# Mesocricetus auratus Sgpl1 (sphinganine-1-phosphate aldolase)

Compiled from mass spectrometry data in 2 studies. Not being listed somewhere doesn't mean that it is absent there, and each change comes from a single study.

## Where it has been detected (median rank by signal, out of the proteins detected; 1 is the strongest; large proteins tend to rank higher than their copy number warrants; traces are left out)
- BHK-21 cells  no. 710 of 7000 (1 study)
- inferior colliculus  no. 3000 of 5000 (1 study)

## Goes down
- hamster BHK-21 fibroblast cells; 4 °C cold exposure vs 37 °C: 1.7x (n=4)